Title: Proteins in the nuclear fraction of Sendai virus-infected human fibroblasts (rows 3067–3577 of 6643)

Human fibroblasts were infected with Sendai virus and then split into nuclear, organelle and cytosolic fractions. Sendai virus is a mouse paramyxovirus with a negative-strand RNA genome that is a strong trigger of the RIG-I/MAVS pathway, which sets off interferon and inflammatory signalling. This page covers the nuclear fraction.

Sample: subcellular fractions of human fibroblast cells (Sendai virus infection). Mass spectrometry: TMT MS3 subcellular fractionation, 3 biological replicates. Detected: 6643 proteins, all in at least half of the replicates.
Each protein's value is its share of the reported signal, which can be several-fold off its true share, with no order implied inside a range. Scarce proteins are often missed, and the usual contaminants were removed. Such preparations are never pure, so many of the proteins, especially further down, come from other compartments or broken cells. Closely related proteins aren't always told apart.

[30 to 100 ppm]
AASS: known location: mitochondrion; ABCF3; ABLIM3: known location: cytoplasm; ABR: known location: cell projection and dendritic spine; ABT1: known location: nucleus and nucleolus; ACSF2: known location: mitochondrion; ACTR8: known location: nucleus and chromosome; ADAM17: known location: cell membrane; ADAMTS1: known location: secreted and extracellular space; ADSL; AGFG1: known location: nucleus and cytoplasmic vesicle; AGL: known location: cytoplasm; AGO4: known location: cytoplasm and p-body; AHCYL2: known location: cytoplasm and microsome; AIFM2: known location: lipid droplet and cell membrane; AIMP2: known location: cytoplasm and cytosol; AK3: known location: mitochondrion; ALDH1B1: known location: mitochondrion; ALDH3A2: known location: microsome membrane and endoplasmic reticulum; ALG9: known location: endoplasmic reticulum; AMOTL2: known location: recycling endosome and cytoplasm; ANAPC5: known location: nucleus and cytoplasm.
ANXA4: known location: zymogen granule membrane; ARAP1: known location: cytoplasm and Golgi; ARF1: known location: Golgi and synapse; ARF4: known location: Golgi and membrane; ARFIP1: known location: Golgi; ARHGEF10; ARPC1A: known location: cytoplasm and cytoskeleton; ARRB1: known location: cytoplasm and nucleus; ARSB: known location: lysosome and cell surface; ASCC1: known location: nucleus; ATAD5: known location: nucleus; ATN1: known location: nucleus and cytoplasm; ATP11B: known location: recycling endosome membrane and early endosome; ATP1B1: known location: cell membrane and apical cell membrane; ATP5IF1: known location: mitochondrion; ATP6AP2: known location: endoplasmic reticulum and lysosome; ATP6V0D1: known location: membrane and lysosome; ATP6V1E1: known location: apical cell membrane and cytoplasmic vesicle; ATXN10: known location: cytoplasm and perinuclear region; AURKA: known location: cytoplasm and cytoskeleton; BACH1: known location: nucleus; BANP: known location: nucleus and cytoplasm.
BCCIP: known location: nucleus and cytoplasm; BCL2L13: known location: mitochondrion and nucleus; BGN: known location: secreted and extracellular space; BRD8: known location: nucleus; BST1: known location: cell membrane; BTF3L4; C17orf75: known location: Golgi and cytoplasmic vesicle; C19orf47; C1GALT1C1: known location: membrane; C2CD5: known location: cytoplasmic vesicle membrane and cytoplasm; C5orf24; CALHM5: known location: membrane; CAPN5; CARS2: known location: mitochondrion; CASKIN2: known location: cytoplasm; CCDC124: known location: cytoplasm and cytoskeleton; CCDC134: known location: endoplasmic reticulum and secreted; CCDC51: known location: mitochondrion; CCDC6: known location: cytoplasm and cytoskeleton; CCDC71L; CCDC80: known location: secreted and extracellular space; CCDC90B: known location: mitochondrion.
CD151: known location: cell membrane; CD9: known location: cell membrane and membrane; CDC16: known location: cytoplasm and cytoskeleton; CDC42EP1: known location: endomembrane system and cytoplasm; CDK19: known location: cytoplasm and perinuclear region; CDK7: known location: nucleus and cytoplasm; CELF2: known location: nucleus and cytoplasm; CENPL: known location: nucleus and chromosome; CENPN: known location: nucleus and chromosome; CENPU: known location: cytoplasm and nucleus; CEP152: known location: cytoplasm and cytoskeleton; CEP290: known location: cytoplasm and cytoskeleton; CERS2: known location: endoplasmic reticulum; CETN2: known location: cytoplasm and cytoskeleton; CGAS: known location: nucleus and chromosome; CHD7: known location: nucleus and nucleolus; CHMP1A: known location: cytoplasm and endosome membrane; CHP1: known location: nucleus and cytoplasm; CIP2A: known location: cytoplasm and chromosome; CISD1: known location: mitochondrion; CLINT1: known location: cytoplasm and perinuclear region; CLP1: known location: nucleus.
CLTB: known location: cytoplasmic vesicle membrane and membrane; CNOT2: known location: cytoplasm and nucleus; CNOT9: known location: nucleus and cytoplasm; COG4: known location: cytoplasm and cytosol; COG5: known location: cytoplasm and cytosol; COG6: known location: Golgi; COL5A3: known location: secreted and extracellular space; COL7A1: known location: secreted and extracellular space; COPS8: known location: cytoplasm and nucleus; CORO7: known location: Golgi and cytoplasmic vesicle; COX6B1: known location: mitochondrion; COX7C: known location: mitochondrion; CPXM2: known location: secreted; CREB1: known location: nucleus; CREB3L1: known location: endoplasmic reticulum and nucleus; CRELD1: known location: membrane; CRELD2: known location: endoplasmic reticulum; CROCC: known location: cytoplasm and cytoskeleton; CSGALNACT2: known location: Golgi; CSK: known location: cytoplasm and cell membrane; CSNK1E: known location: cytoplasm and nucleus; CSNK1G3: known location: cytoplasm.
CTSC: known location: lysosome; CTSL: known location: lysosome and apical cell membrane; CUTC: known location: cytoplasm and nucleus; CWC25: known location: nucleus; CXXC1: known location: nucleus; DCAF6: known location: nucleus; DCBLD1: known location: membrane; DCUN1D1: known location: nucleus and cytoplasm; DDX59: known location: cytoplasm and nucleus; DENR: known location: cytoplasm; DERA: known location: cytoplasm and cytoplasmic granule; DHTKD1: known location: mitochondrion; DIS3L2: known location: cytoplasm and p-body; DLC1: known location: cytoplasm and cell junction; DNAAF5: known location: cytoplasm and dynein axonemal particle; DNAJC17: known location: cytoplasm and nucleus; DNAJC19: known location: mitochondrion; DPF3: known location: nucleus; DPY19L1: known location: endoplasmic reticulum; DPYD: known location: cytoplasm; DRAP1: known location: nucleus; DSN1: known location: nucleus and chromosome.
DTYMK; DUSP11: known location: nucleus; DUSP12: known location: nucleus and cytoplasm; EARS2: known location: mitochondrion; ECI1: known location: mitochondrion; EDC3: known location: cytoplasm and p-body; EIF2B1: known location: cytoplasm and cytosol; EIF4E2: known location: cytoplasm and p-body; EIF4ENIF1: known location: cytoplasm and p-body; EIF6: known location: cytoplasm and nucleus; ELF1: known location: nucleus; ELOB: known location: nucleus; EMSY: known location: nucleus; ENDOG: known location: mitochondrion; ENPP2: known location: secreted; EOGT: known location: endoplasmic reticulum; EPN2: known location: cytoplasm and cytoplasmic vesicle; ERBB2: known location: cell membrane and cell projection; ERCC6L: known location: chromosome and centromere; ERI1: known location: cytoplasm and nucleus; EXD2: known location: mitochondrion and nucleus; EXT2: known location: Golgi and endoplasmic reticulum.
F3: known location: membrane and secreted; FADS1: known location: endoplasmic reticulum and mitochondrion; FAHD2A: known location: mitochondrion; FAM111B; FAM120B: known location: nucleus; FAM136A; FAM177A1; FAM20B: known location: Golgi; FAM91A1: known location: Golgi and cytoplasmic vesicle; FANCD2: known location: nucleus; FAR1: known location: peroxisome; FAS: known location: cell membrane and membrane raft; FCHSD2: known location: cytoplasm and cell junction; GADD45GIP1: known location: mitochondrion and nucleus; GALNT4: known location: Golgi; GAS6: known location: secreted; GCC1: known location: cytoplasm and Golgi; GCDH: known location: mitochondrion; GCLM; GGCX: known location: endoplasmic reticulum; GHITM: known location: mitochondrion; GIT1: known location: cytoplasm and synapse.
GNAQ: known location: cell membrane and Golgi; GNB2: known location: cytoplasm and perinuclear region; GNL1; GOLM1: known location: Golgi; GPRIN1: known location: cell membrane and cell projection; GPS2: known location: nucleus and mitochondrion; GPT2; GPX7: known location: secreted; GRAMD1C: known location: endoplasmic reticulum and cell membrane; GRHPR; GSK3A; HACD3: known location: endoplasmic reticulum; HARS2: known location: mitochondrion; HCCS: known location: mitochondrion and membrane; HDAC5: known location: nucleus and cytoplasm; HDHD5; HIBCH: known location: mitochondrion; HIVEP2: known location: nucleus; HMG20A: known location: nucleus; HMOX1: known location: endoplasmic reticulum; HOMER3: known location: cytoplasm and postsynaptic density; HPCAL1: known location: membrane.
IFI35: known location: cytoplasm and nucleus; IFT80: known location: cytoplasm and cytoskeleton; INPP4B; INTS8: known location: nucleus and chromosome; IRF9: known location: cytoplasm and nucleus; JMJD6: known location: nucleus and nucleoplasm; KCNMA1: known location: cell membrane; KCTD5: known location: cytoplasm and cytosol; KDSR: known location: endoplasmic reticulum; KIF13B: known location: cytoplasm and cytoskeleton; KIF18A: known location: cell projection and ruffle; KLC2: known location: cytoplasm and cytoskeleton; KNOP1: known location: nucleus and nucleolus; LARP6: known location: cytoplasm and nucleus; LENG8; LIMD1: known location: cytoplasm and nucleus; LPCAT4: known location: endoplasmic reticulum; LSM14B: known location: cytoplasm and cytoplasmic ribonucleoprotein granule; LSM6: known location: cytoplasm and nucleus; MAB21L1: known location: nucleus; MAB21L2: known location: nucleus and cytoplasm; MAFF: known location: nucleus.
MAGT1: known location: cell membrane and endoplasmic reticulum; MAIP1: known location: mitochondrion; MALT1: known location: cytoplasm and perinuclear region; MAU2: known location: nucleus and nucleoplasm; MEAF6: known location: nucleus and nucleolus; MED10: known location: nucleus; MED27: known location: nucleus; MED4: known location: nucleus; METTL1: known location: nucleus; METTL13: known location: cytoplasm and nucleus; MGAT1: known location: Golgi and cytoplasm; MICAL1: known location: cytoplasm and cytoskeleton; MICOS13: known location: mitochondrion; MICU2: known location: mitochondrion; MID1: known location: cytoplasm and cytoskeleton; MLKL: known location: cytoplasm and cell membrane; MLLT1: known location: nucleus; MMAB: known location: mitochondrion; MNAT1: known location: nucleus; MND1: known location: nucleus; MOB4: known location: cytoplasm and perinuclear region; MPST: known location: cytoplasm and mitochondrion.
MRPL14: known location: mitochondrion; MRPL21: known location: mitochondrion; MRPL27: known location: mitochondrion; MRPL38: known location: mitochondrion; MRPL48: known location: mitochondrion; MRPL58: known location: mitochondrion; MRPS11: known location: mitochondrion; MRPS15: known location: mitochondrion; MRPS17: known location: mitochondrion; MRPS25: known location: mitochondrion; MRPS26: known location: mitochondrion; MRPS28: known location: mitochondrion; MRRF: known location: mitochondrion; MSI2: known location: cytoplasm; MTCH1: known location: mitochondrion; MTIF2: known location: mitochondrion; MTX1: known location: membrane and mitochondrion; MTX2: known location: mitochondrion; MVK: known location: cytoplasm and peroxisome; MX2: known location: cytoplasm and nucleus; NAA10: known location: cytoplasm and nucleus; NAA50: known location: cytoplasm and nucleus.
NARS2: known location: mitochondrion; NAXE: known location: mitochondrion and secreted; NCSTN: known location: membrane and cytoplasmic vesicle membrane; NDUFA8: known location: mitochondrion; NDUFAB1: known location: mitochondrion; NDUFAF1: known location: mitochondrion; NDUFB3: known location: mitochondrion; NDUFB5: known location: mitochondrion; NDUFB9: known location: mitochondrion; NDUFC2: known location: mitochondrion; NDUFS5: known location: mitochondrion; NDUFS7: known location: mitochondrion; NEGR1: known location: cell membrane; NEK9: known location: cytoplasm and nucleus; NEMP1: known location: nucleus; NFIX: known location: nucleus; NGDN: known location: nucleus and nucleolus; NHERF1: known location: cytoplasm and apical cell membrane; NKAP: known location: nucleus; NLE1: known location: nucleus and nucleolus; NOP10: known location: nucleus and nucleolus; NPC1: known location: late endosome membrane and lysosome.
NRP2: known location: membrane and secreted; NSUN5: known location: nucleus and nucleolus; NTPCR; NUB1: known location: nucleus; NUP42: known location: nucleus and nuclear pore complex; ORC5: known location: nucleus and chromosome; OTUD4: known location: cytoplasm and nucleus; OXSR1: known location: cytoplasm; PALS1: known location: Golgi and cell membrane; PARG: known location: nucleus and cytoplasm; PARP9: known location: cytoplasm and cytosol; PATL1: known location: cytoplasm and p-body; PCIF1: known location: nucleus; PCMT1: known location: cytoplasm and cytosol; PCNP: known location: nucleus; PDCD10: known location: cytoplasm and Golgi; PDE12: known location: mitochondrion; PDGFRA: known location: cell membrane and cell projection; PDHX: known location: mitochondrion; PDZD8: known location: endoplasmic reticulum; PGAM5: known location: mitochondrion; PHLDA1: known location: cytoplasm and cytoplasmic vesicle.
PIGK: known location: endoplasmic reticulum; PIP5K1A: known location: cell membrane and cytoplasm; PKMYT1: known location: endoplasmic reticulum and Golgi; PLA2G4A: known location: cytoplasm and Golgi; PLAUR: known location: cell membrane and cell projection; PLCG1: known location: cell projection and lamellipodium; PLCH1: known location: cytoplasm and membrane; PMM2: known location: cytoplasm; PMS1: known location: nucleus; PMS2: known location: nucleus; POLR2H: known location: nucleus and nucleolus; POLR3C: known location: nucleus; POMK: known location: endoplasmic reticulum; POSTN: known location: Golgi and secreted; PPP1R21: known location: early endosome; PPP2R5E: known location: cytoplasm; PPP4R1; PPT1: known location: lysosome and secreted; PREPL: known location: cytoplasm and cytosol; PRKACB: known location: cytoplasm and cell membrane; PRKAR2B: known location: cytoplasm and cell membrane; PRPSAP1.
PRRC1: known location: Golgi and cytoplasm; PSMB2: known location: cytoplasm and nucleus; PSMB4: known location: cytoplasm and nucleus; PTPN12: known location: cytoplasm and cell junction; PTPN14: known location: cytoplasm and cytoskeleton; PTPRF: known location: membrane; PTPRK: known location: cell junction and adherens junction; PTX3: known location: secreted; PUM2: known location: cytoplasm and cytoplasmic granule; PURA: known location: nucleus; PURB: known location: nucleus; PXK: known location: cytoplasm and cell membrane; RAB32: known location: mitochondrion and cytoplasmic vesicle; RAB35: known location: cell membrane and membrane; RAB5A: known location: cell membrane and early endosome membrane; RABGEF1: known location: cytoplasm and early endosome; RABL3; RAD54B: known location: nucleus; RANBP6: known location: cytoplasm and nucleus; RAP2C: known location: cytoplasm and recycling endosome membrane; RBMS2: known location: nucleus; RDH14.
RECQL5: known location: nucleus and nucleoplasm; REEP3: known location: endoplasmic reticulum; RELB: known location: nucleus and cytoplasm; RIN1: known location: cytoplasm and membrane; RING1: known location: nucleus; RINT1: known location: cytoplasm and endoplasmic reticulum; RIPK1: known location: cytoplasm and cell membrane; RNASEH2B: known location: nucleus; RNF114: known location: cytoplasm and nucleus; RNF214; ROBO1: known location: cell membrane and cell projection; RPF1: known location: nucleus and nucleolus; RPL35: known location: cytoplasm; RPRD1A: known location: nucleus; RRAS2: known location: cell membrane and Golgi; RSBN1: known location: nucleus; RSRC1: known location: nucleus and cytoplasm; RTF2: known location: chromosome; S100A13: known location: cytoplasm and secreted; S100A4: known location: secreted and nucleus; SAMD4A: known location: cytoplasm and cell projection; SAMD4B: known location: cytoplasm and nucleus.
SAP30: known location: nucleus; SASH1: known location: cytoplasm; SCD: known location: endoplasmic reticulum; SCML2: known location: nucleus; SCPEP1: known location: secreted; SDC4: known location: membrane and secreted; SDF2: known location: secreted; SEC13: known location: cytoplasmic vesicle and copii-coated vesicle membrane; SEC61B: known location: endoplasmic reticulum; SGCB: known location: cell membrane and sarcolemma; SGF29: known location: nucleus; SH3GL1: known location: cytoplasm and early endosome membrane; SIL1: known location: endoplasmic reticulum; SKA3: known location: cytoplasm and cytoskeleton; SLC20A2: known location: cell membrane and apical cell membrane; SLC25A20: known location: mitochondrion; SLC2A1: known location: cell membrane and melanosome; SLC35G2: known location: cell membrane and cytoplasmic vesicle; SLC4A7: known location: basolateral cell membrane and apical cell membrane; SLC9A1: known location: cell membrane and basolateral cell membrane; SLX9: known location: nucleus and nucleolus; SMAD4: known location: cytoplasm and nucleus.
SMN1: known location: nucleus and gem; SNAP29: known location: cytoplasm and Golgi; SNIP1: known location: nucleus; SNRPD1: known location: cytoplasm and cytosol; SNX12: known location: membrane; SP140L; SPCS3: known location: endoplasmic reticulum; SPG7: known location: mitochondrion; SPINDOC: known location: nucleus and chromosome; SPPL2A: known location: late endosome membrane and lysosome; SQSTM1: known location: cytoplasmic vesicle and autophagosome; SRGAP2: known location: cell membrane and cell projection; SRI: known location: cytoplasm and sarcoplasmic reticulum membrane; STARD13: known location: cytoplasm and membrane; STAT6: known location: cytoplasm and nucleus; STBD1: known location: preautophagosomal structure membrane and endoplasmic reticulum; STEEP1: known location: cytoplasm and endoplasmic reticulum; STK39: known location: cytoplasm and nucleus; STK4: known location: cytoplasm and nucleus; SYNPO2: known location: nucleus and cytoplasm; TACC3: known location: cytoplasm and cytoskeleton; TACO1: known location: mitochondrion.
TAF1: known location: nucleus; TAF7: known location: nucleus; TAF9: known location: nucleus; TAX1BP1: known location: cytoplasm and mitochondrion; TBC1D15: known location: cytoplasm; TBC1D5: known location: endosome membrane and cytoplasmic vesicle; TBCD: known location: cell junction and tight junction; TBCE: known location: cytoplasm and cytoskeleton; TCEAL4: known location: nucleus; TCIRG1: known location: membrane; TDRD7: known location: cytoplasm; TEAD1: known location: nucleus; TENT5A: known location: cytoplasm; TES: known location: cytoplasm and cell junction; TFPI2: known location: secreted; THEM6: known location: secreted; THOC6: known location: nucleus; THSD4: known location: secreted and extracellular space; TIMM10: known location: mitochondrion; TIMM23: known location: mitochondrion; TIMM9: known location: mitochondrion; TIMP1: known location: secreted.
TIMP2: known location: secreted; TM9SF2: known location: endosome membrane and Golgi; TMCO1: known location: endoplasmic reticulum and Golgi; TMED4: known location: endoplasmic reticulum; TMEM109: known location: nucleus and endoplasmic reticulum; TMEM11: known location: mitochondrion; TMEM119: known location: cell membrane and cytoplasm; TMEM165: known location: Golgi; TMEM30A: known location: membrane and cell membrane; TMEM87B: known location: Golgi; TNFRSF11B: known location: secreted; TNIP1: known location: cytoplasm and nucleus; TNPO3: known location: nucleus and cytoplasm; TOM1L2; TONSL: known location: nucleus and chromosome; TPM2: known location: cytoplasm and cytoskeleton; TRA2A: known location: nucleus; TRAPPC11: known location: Golgi; TRAPPC8: known location: Golgi; TRHDE: known location: membrane; TRIM22: known location: cytoplasm and nucleus; TRIM26: known location: cytoplasm and nucleus.
TRIM27: known location: nucleus and cytoplasm; TRIM32: known location: cytoplasm and mitochondrion; TRIP10: known location: cytoplasm and cytoskeleton; TRMT2A: known location: cytoplasm and cytosol; TRMT5: known location: mitochondrion and nucleus; TRMT61A: known location: nucleus; TRNT1: known location: mitochondrion and cytoplasm; TSC2: known location: lysosome and cytoplasm; TWF2: known location: cytoplasm and cytoskeleton; TXNIP: known location: cytoplasm and nucleus; UBAP2: known location: nucleus and chromosome; UBASH3B: known location: cytoplasm and nucleus; UBE2G2: known location: endoplasmic reticulum and lipid droplet; UBE2L3: known location: nucleus and cytoplasm; UBE2M; UBE3C; UBE4A: known location: cytoplasm; UBFD1; UBLCP1: known location: nucleus; UBR1: known location: cytoplasm and cytosol; UBR7; UFSP2: known location: endoplasmic reticulum and cytoplasm.
UPF3B: known location: nucleus and cytoplasm; URB2: known location: nucleus and nucleolus; USP33: known location: cytoplasm and perinuclear region; USP4: known location: cytoplasm and nucleus; USP53: known location: cell junction and tight junction; VPS51: known location: Golgi and recycling endosome; VPS52: known location: Golgi and endosome membrane; WARS2: known location: mitochondrion; WDR44: known location: cytoplasm and cytosol; WNT5B: known location: secreted and extracellular space; YTHDF1: known location: cytoplasm and p-body; ZC2HC1A; ZCCHC17: known location: nucleus and nucleolus; ZCCHC9: known location: nucleus and nucleolus; ZFPL1: known location: Golgi; ZFYVE16: known location: cytoplasm and early endosome membrane; ZGPAT: known location: nucleus; ZMYM1: known location: nucleus; ZMYM2: known location: nucleus; ZNF143: known location: nucleus; ZNF280C: known location: nucleus; ZNF292: known location: nucleus.
ZNF592: known location: nucleus; ZNF609: known location: nucleus; ZNF622: known location: cytoplasm and nucleus; ZNF687: known location: cytoplasm and nucleus; ZZEF1.